## Lung metabolites in male C57BL/6N mice fed a 60% fat diet or low-fat control chow for 150 days

Male C57BL/6N mice were put on either a very high-fat chow (60% of calories from fat) or a low-fat control chow (10% of calories from fat) at 6–7 weeks of age and kept on it for 150 days. Whole lungs were then flash frozen, extracted, derivatized and profiled by gas chromatography–time-of-flight mass spectrometry. The study was set up to ask how diet-induced obesity affects lung metabolism, with an interest in L-arginine and nitric oxide biology relevant to asthma.

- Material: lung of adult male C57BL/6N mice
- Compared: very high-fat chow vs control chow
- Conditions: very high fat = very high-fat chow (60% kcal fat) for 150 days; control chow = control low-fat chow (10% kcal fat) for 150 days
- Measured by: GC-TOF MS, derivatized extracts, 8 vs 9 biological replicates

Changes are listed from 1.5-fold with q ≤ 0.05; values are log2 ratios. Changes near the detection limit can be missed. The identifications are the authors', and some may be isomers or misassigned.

Of 204 compounds compared, none was higher and 2 lower in “very high fat” than in “control chow”.

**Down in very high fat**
metabolite,log2_fold_change,same_direction_in
Palmitoleic acid,-1.6,8/8
"1,5-Anhydroglucitol",-1.1,8/8

Palmitoleic acid is made mainly by stearoyl-CoA desaturase during de novo lipogenesis, a pathway that fat-rich diets tend to suppress. 1,5-Anhydroglucitol comes largely from the diet and is cleared faster when blood glucose is high, which is why it serves as a marker of glycaemic control. Lung tissue holds a good deal of blood, so circulating metabolites contribute to what is measured.